## Bccip, BRCA2 and CDKN1A-interacting protein, Mus musculus

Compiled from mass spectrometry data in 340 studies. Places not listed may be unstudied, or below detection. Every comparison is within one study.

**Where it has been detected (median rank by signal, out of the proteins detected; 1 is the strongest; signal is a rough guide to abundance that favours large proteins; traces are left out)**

pluripotent stem cells	#1100 of 7000 (1 study)
gastruloids	#1000 of 5000 (1 study)
Hoxb8 progenitor cells	#980 of 4800 (1 study)
MIN6 cells	#1300 of 8300 (1 study)
Hepa 1-6 cells	#1200 of 6100 (2 studies, 1100 to 1200)
activated B cells	#1500 of 7800 (2 studies, 1400 to 1600)
activated CD4+ T cells	#1100 of 4600 (2 studies, 1000 to 1200)
pancreatic epithelial cells	#1300 of 5400 (1 study)
neural stem cells	#1400 of 6000 (2 studies, 1200 to 1600)
lung adenocarcinoma cells	#1400 of 5500 (1 study)
anterior presomitic mesoderm	#1700 of 7500 (1 study)
lymph node T cells	#1600 of 7000 (1 study)
posterior presomitic mesoderm	#1700 of 7400 (1 study)
CGR8 cells	#1500 of 6000 (1 study)
somites	#1700 of 7500 (1 study)
Th17 cells	#1400 of 4600 (2 studies, 980 to 1800)
T-cell blasts	#1300 of 4100 (1 study)
embryonic stem cells	#1500 of 5000 (24 studies, middle half 1200 to 1900)
embryo	#1600 of 5700 (1 study)
Ba/F3 cells	#1600 of 4900 (3 studies, 1500 to 2200)
preCFU-E bone marrow progenitors	#1500 of 4400 (1 study)
retinal progenitor cells	#1500 of 4700 (1 study)
bone marrow	#2000 of 7600 (2 studies, 1300 to 2700)
N9 microglia	#1800 of 6300 (1 study)
CD8+ T cells	#1900 of 6500 (14 studies, middle half 1600 to 2800)
LLC cells	#1700 of 5500 (1 study)
bone marrow pro/pre-B cells	#1500 of 4200 (1 study)
pancreatic cancer organoids	#1700 of 5100 (1 study)
large intestine	#2100 of 7300 (1 study)
hepatoma cells	#2300 of 8600 (1 study)
head	#1900 of 5800 (1 study)
preMegE bone marrow progenitors	#1600 of 4200 (1 study)
thymus	#2200 of 7800 (3 studies, 1900 to 2500)
NSC-34 cells	#2000 of 6300 (1 study)
intestinal organoids	#1800 of 5300 (2 studies, 1300 to 2400)
Th2 cells	#2200 of 7200 (2 studies, 1300 to 3000)
activated splenocytes	#1800 of 5000 (1 study)
blood progenitor cells	#2400 of 8300 (1 study)
mammary tumor cells	#1400 of 2700 (1 study)
pancreatic cancer cells	#2300 of 7100 (1 study)
B16 cells	#2000 of 5600 (1 study)
gonadal adipose tissue	#2200 of 6400 (1 study)
embryo head	#2400 of 7400 (1 study)
Pfa1 cells	#1800 of 4100 (1 study)
Paneth cells	#1900 of 4600 (1 study)
blastocyst	#1900 of 4400 (3 studies, 1200 to 2600)
Neuro-2a cells	#2400 of 7200 (2 studies, 1400 to 3400)
pre-B cells	#1500 of 3000 (2 studies, 990 to 2100)
pancreatic islets	#2400 of 7200 (4 studies, 1700 to 2700)
marginal zone B cells	#2000 of 4900 (1 study)
splenic marginal zone B cells	#2000 of 4900 (1 study)
AML12 cells	#1800 of 4100 (3 studies, 1600 to 1900)
immortalized macrophages	#2000 of 4900 (1 study)
IMG microglial cells	#2500 of 7700 (2 studies, 2500 to 2600)
spleen T cells	#1700 of 3300 (1 study)
T cells	#2400 of 6800 (2 studies, 2300 to 2500)
ovary	#2400 of 6900 (2 studies, 2300 to 2600)
pancreas	#2500 of 7400 (2 studies, 2100 to 3000)
neuroblastoma tumor	#2700 of 8200 (2 studies)
cancer-associated fibroblasts	#2200 of 5500 (1 study)
MH22a cells	#2400 of 6300 (1 study)
LM3 cells	#2300 of 5800 (1 study)
muscle stem cells	#2300 of 5900 (2 studies, 2300 to 2400)
neocortex	#2200 of 5100 (1 study)
BV-2 cells	#2400 of 6200 (3 studies, 2300 to 2800)
lung tumor-derived cells	#1400 of 2000 (1 study)
spleen B cells	#2400 of 5900 (2 studies, 2300 to 2500)
hepatocytes	#2300 of 5300 (4 studies, 1100 to 3800)
reticulocytes	#1600 of 2700 (1 study)
primary hepatocytes	#2200 of 4900 (2 studies)
podocytes	#2700 of 7400 (1 study)
CD4+ T cells	#2700 of 7100 (7 studies, 2000 to 2900)
B16-F10 cells	#2800 of 7400 (1 study)
activated T cells	#1500 of 2300 (1 study)
Paneth cells (Mus musculus with Salmonella enterica)	#2200 of 4600 (1 study)
spleen	#2700 of 7000 (10 studies, middle half 2300 to 3100)
spinal cord neural stem cells	#2400 of 5400 (1 study)
embryonic cerebral cortex	#2600 of 6200 (2 studies, 2200 to 2900)
cardiac outflow tract	#2600 of 6200 (1 study)
colon	#3000 of 8200 (4 studies, 2200 to 3800)
muscle satellite cells	#1700 of 2700 (1 study)
stomach	#2900 of 7700 (3 studies, 2300 to 3600)
embryonic fibroblasts	#2700 of 6400 (19 studies, middle half 2400 to 2900)
Pfa1 embryonic fibroblasts	#1800 of 2800 (1 study)
forepaw	#2000 of 3500 (1 study)
cytotoxic T cells	#2700 of 6600 (5 studies, 2000 to 3100)
spinal cord stem cell cultures	#2400 of 4900 (1 study)
bEnd.3 cells	#2500 of 5300 (2 studies, 2300 to 2700)
BMA3.1A7 cells	#2600 of 5500 (1 study)
naive CD8+ T cells	#2400 of 4700 (2 studies, 1900 to 2900)
RAW264.7 cells	#2500 of 5300 (3 studies, 2300 to 3000)
MPC3 cells	#1700 of 2500 (1 study)
lens	#2000 of 3200 (1 study)
quadriceps muscle	#2300 of 4200 (2 studies, 1700 to 2900)
mini-oocytes	#2700 of 6000 (1 study)
adipose tissue	#2800 of 6500 (1 study)
ML-1 cells	#3000 of 7000 (1 study)
hematopoietic progenitor cells	#2900 of 6600 (1 study)
liver	#2700 of 5700 (52 studies, middle half 2400 to 3100)
paw skin	#3000 of 6900 (2 studies, 2400 to 3700)
skeletal muscle	#2600 of 5100 (4 studies, 1800 to 5000)
morula	#2100 of 3300 (1 study)
forearm bone	#2900 of 6400 (1 study)
mast cells	#3000 of 6600 (1 study)
natural killer cells	#2500 of 4600 (2 studies, 2100 to 2900)
immortalized bone marrow-derived macrophages	#2700 of 5400 (2 studies, 2500 to 3000)
B cells	#3100 of 6800 (2 studies, 2500 to 3600)
femur	#2900 of 6200 (1 study)
GT1-7 cells	#2400 of 4200 (1 study)
Hoxb8-derived macrophages	#2700 of 5100 (2 studies, 2600 to 2700)
tenocytes	#3000 of 6200 (1 study)
Hoxb8-derived neutrophils	#2400 of 3900 (1 study)
intestine	#3300 of 7800 (2 studies, 2900 to 3800)
J774A.1 cells	#2900 of 5900 (1 study)
bone marrow monocytes	#2400 of 4100 (1 study)
spinal cord macrophages	#3500 of 8400 (1 study)
preosteoclasts	#2800 of 5600 (1 study)
primary myoblasts	#3000 of 6000 (1 study)
small cell lung cancer cells	#2900 of 5700 (1 study)
kidney medullary cells	#2500 of 4200 (1 study)
MutuDC cells	#3100 of 6400 (1 study)
iKras PDAC cells	#2800 of 5100 (1 study)
fetal liver HSPCs	#2400 of 3800 (1 study)
pelvis	#3100 of 6100 (1 study)
naive CD4+ T cells	#2300 of 3500 (2 studies, 2100 to 2500)
NIH-3T3 cells	#3100 of 5800 (4 studies, 2100 to 4600)
spermatogonia	#3500 of 7300 (1 study)
macrophages	#3000 of 5500 (2 studies, 2500 to 3600)
γδT17 cells	#3200 of 6100 (1 study)
reprogrammed hepatocytes	#2600 of 3800 (1 study)
colon epithelial cells	#3500 of 6800 (3 studies, 2500 to 4500)
CLU177 cells	#2700 of 4100 (1 study)
kidney tubules	#3300 of 6100 (2 studies, 3100 to 3500)
soleus muscle	#3000 of 4800 (1 study)
retina	#3500 of 6700 (4 studies, 3400 to 3800)
microglia	#3500 of 6300 (7 studies, 1200 to 4000)
kidney	#3600 of 6600 (11 studies, middle half 2800 to 4100)
lung	#4000 of 7900 (7 studies, 3100 to 4900)
spermatocytes	#3700 of 7000 (1 study)
AML cells	#3300 of 5600 (1 study)
bone marrow-derived macrophages	#3500 of 6200 (7 studies, 1900 to 4000)
mIMCD3 cells	#3300 of 5400 (1 study)
cultured microglia	#3800 of 7000 (1 study)
heart	#3500 of 5900 (2 studies, 2900 to 4000)
epididymal white adipose tissue	#3700 of 6700 (2 studies)
brown adipose tissue	#3600 of 6000 (4 studies, 2900 to 4200)
hypothalamus	#3700 of 6300 (1 study)
peritoneal macrophages	#3800 of 6800 (1 study)
cortical astrocytes	#3800 of 6500 (1 study)
cerebellum	#3200 of 4700 (2 studies, 2300 to 4100)
cortical neurons (Mus musculus with West Nile virus)	#3300 of 4800 (1 study)
fibroblasts	#3800 of 6400 (2 studies, 2300 to 5300)
subcutaneous white adipose tissue	#3700 of 6100 (3 studies, 2300 to 4200)
thoracic aorta	#4300 of 7900 (1 study)
left atrium	#3600 of 5500 (1 study)
small intestine	#3800 of 6000 (2 studies, 3300 to 4200)
glomeruli	#4800 of 9700 (1 study)
subcutaneous adipose tissue	#4600 of 8700 (1 study)
bone marrow inflammatory monocytes	#4000 of 6700 (1 study)
E0771 cells	#3800 of 6000 (1 study)
intestinal epithelial cells	#4300 of 7300 (1 study)
C2C12 cells	#3900 of 6100 (2 studies, 3200 to 4600)
gonadal white adipocytes	#4400 of 7600 (1 study)
round spermatids	#4300 of 7000 (1 study)
cortical neurons	#4000 of 6200 (4 studies, 2400 to 4900)
right atrium	#3800 of 5500 (1 study)
splenic red pulp macrophages	#4200 of 6400 (1 study)
visceral adipose tissue	#4900 of 8700 (1 study)
striatum	#4900 of 8800 (1 study)
kidney glomerulus	#5000 of 8800 (1 study)
brain	#4900 of 7800 (5 studies, 3400 to 5400)
hippocampal neurons	#5000 of 8000 (1 study)
hippocampus	#5200 of 8000 (2 studies, 4700 to 5700)
forebrain	#5100 of 7600 (1 study)
testis	#5500 of 8400 (3 studies, 4500 to 5600)

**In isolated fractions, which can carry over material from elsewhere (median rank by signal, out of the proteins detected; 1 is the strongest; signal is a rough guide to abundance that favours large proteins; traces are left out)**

MIN6 cells, extracellular vesicles	#290 of 1100 (1 study)
mesothelial cells, cytosol	#610 of 4200 (1 study)
embryonic stem cells, chromatin	#930 of 3500 (3 studies, 760 to 1000)
bone marrow, cytoplasm	#1600 of 7300 (1 study)
brain microvessels, microvascular fragments	#2300 of 9100 (1 study)

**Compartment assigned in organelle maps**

cytoplasm	liver

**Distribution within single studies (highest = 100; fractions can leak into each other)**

blastocyst 100, morula 29, 8-cell embryo 23, 4-cell embryo 17, down to late 1-cell embryo 14
BV-2 cells 100, microglia 56, cultured microglia 32
liver 100, kidney 75, brain 45
bone marrow 100, spleen 86, liver 76, large intestine 61, down to heart 33
fractions of neural stem cells: cytosol 100, whole 47, nucleus 10

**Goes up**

primary B cells from mouse lymph nodes | activated vs naive | 1.6× (n=3)
blastocysts from C57BL/6J female x PWK/PhJ male mice, cultured in vitro from 8-cell embryos vs full-grown oocytes of C57BL/6J female mice | blastocyst vs full-grown oocyte | quantified only in Blastocyst (n=2)
EpCAM+ colonic epithelial cells sorted from distal colon of C57BL/6 mice | wild-type C. rodentium-attached cells (6 dpi) vs uninfected | 1.3× (n=3)
liver of mice | liver-specific Lonp1 knockout vs wild type | 2.2× (n=3)
mouse MBEC4 brain microvascular endothelial cells | low arginine vs normal arginine medium, both with GCN2iB | 1.5× (n=3)
oocyte-like cells (mini-oocytes) induced in culture from mouse embryonic stem cells vs fully grown oocytes collected from ovaries of mice | 4F mini-oocytes (day 21) vs in vivo fully grown oocytes | 6.1× (n=3)
oocyte-like cells (mini-oocytes) induced in culture from mouse embryonic stem cells vs fully grown oocytes collected from ovaries of mice | 8F mini-oocytes (day 21) vs in vivo fully grown oocytes | 5.9× (n=3)
naive CD4+ T cells purified from spleens of mice | 24 h activation with anti-CD3/CD28 vs resting, young mice | 2.6× (n=3)
right ventricle of mice | Pkp2 conditional knockout vs control | 2.3× (n=5)
right ventricle of adult mice | chronic hypoxia vs standard chow diet (normoxia) | 2.5× (n=4)
sorted male germ cells from mouse testis | round spermatids vs late diplotene spermatocytes | 2× (n=3)
in vitro differentiated Th17 T cells from mouse | Stat3 S727 mutant vs wild type | 1.7× (n=4)

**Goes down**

membrane fraction of bone marrow cells from INR leukemic mice co-cultured with bone marrow endothelial cells | Compound 27 Elovl1 inhibitor (7 days) vs vehicle | 1.6× (n=3)
brain of C57BL/6J mice | 4 weeks vs 1 week of age | 1.7× (n=9)
cultured mouse cells with mutant ZNG1 vs cultured mouse cells with wild-type ZNG1 | ZNG1 mutant vs wild type, both with Beng50 | 2.1× (n=4)
mouse embryonic fibroblasts and early iPSC colonies during reprogramming with Yamanaka factors | CYLD-deficient vs wild-type, day 3 of reprogramming | 1.5× (n=3)
mouse E14Tg2a embryonic stem cells | 2iL to serum/LIF for 1 day vs 2iL | 1.7× (n=3)
chromatin purified by SPACE from 46C mouse embryonic stem cells | 2i + LIF medium vs serum + LIF medium | 1.6× (n=2)
neutrophils differentiated from mouse Hoxb8 cells for 4 days vs mouse Hoxb8 cell-derived progenitors, before differentiation | day 4 neutrophils vs day 0 progenitors, control cells | 3.4× (n=3)
kidney of 21-month-old male C57BL/6J mice | young plasma sEV injection vs PBS injection | 1.3× (n=4)
cultured primary mouse mast cells | IgE and IL-4 vs untreated | 1.6× (n=4)
sorted male germ cells from mouse testis | zygotene vs leptotene spermatocytes | 2× (n=3)

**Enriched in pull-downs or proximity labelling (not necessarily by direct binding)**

streptavidin pull-downs from mouse embryonic stem cells stably expressing BirA* fusion proteins | BirA*-LSD1 pull-down vs BirA*-NLS, retinoic acid for 66 h | 2.8× (n=4)

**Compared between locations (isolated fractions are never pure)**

Mus musculus | kidney vs brain | 1.6× higher (n=2)
Mus musculus | liver vs brain | 2.4× higher (n=2)
Mus musculus | liver vs brain | 2.2× higher (n=2)
mouse neural stem cells | nucleus vs whole cell input | 4.5× lower (n=4)
mouse neural stem cells | nucleus vs cytosol | 9.9× lower (n=4)

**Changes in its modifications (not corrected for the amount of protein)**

S283 phosphorylation (Q9CWI3): mouse embryonic stem cells grown in SILAC medium | etoposide (0.5 µM, 4 h) vs untreated | 1.9× higher (n=2)
S283 phosphorylation (Q9CWI3): muscle bundles of mice | compound 258 (2 h) vs vehicle (2 h) | 4.5× higher (n=5)
S283 phosphorylation (Q9CWI3): muscle bundles of mice | compound 258 (30 min) vs vehicle (30 min) | 3.7× higher (n=5)